## mmd – Mind-meld, isoform J in Drosophila melanogaster [X2JE21]

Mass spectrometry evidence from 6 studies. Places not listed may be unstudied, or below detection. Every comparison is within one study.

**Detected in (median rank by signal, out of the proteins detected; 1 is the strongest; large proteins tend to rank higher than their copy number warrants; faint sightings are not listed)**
- head | rank 1100 of 5300 (3 studies, 810 to 1400)

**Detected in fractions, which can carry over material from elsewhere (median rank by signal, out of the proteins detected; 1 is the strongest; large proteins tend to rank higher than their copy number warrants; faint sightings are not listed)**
- brain, mitochondria | rank 370 of 2000 (1 study)

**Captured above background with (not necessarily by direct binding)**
- anti-BRP immunoprecipitation vs IgG control [immunoprecipitates from synaptosome preparations of adult Drosophila melanogaster heads]: 180x (n=4)
- active TurboID-Rab2 Q65L vs inactive TurboID-Rab2 S20N [streptavidin pull-downs of biotinylated proteins from flies with pan-neuronal expression of TurboID-Rab2]: 3.7x (n=4)